# Abcb1b (ATP-binding cassette, subfamily B (MDR/TAP), member 1B) in Rattus norvegicus

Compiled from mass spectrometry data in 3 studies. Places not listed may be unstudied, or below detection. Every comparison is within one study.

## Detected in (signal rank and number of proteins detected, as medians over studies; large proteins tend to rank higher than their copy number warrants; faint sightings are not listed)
brain	rank 2000 of 3300 (1 study)
bone marrow mesenchymal stromal cells	rank 4700 of 7300 (1 study)

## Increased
rat INS-1E insulinoma cells; thapsigargin 200 nM (24 h) vs untreated: 1.9x (n=2)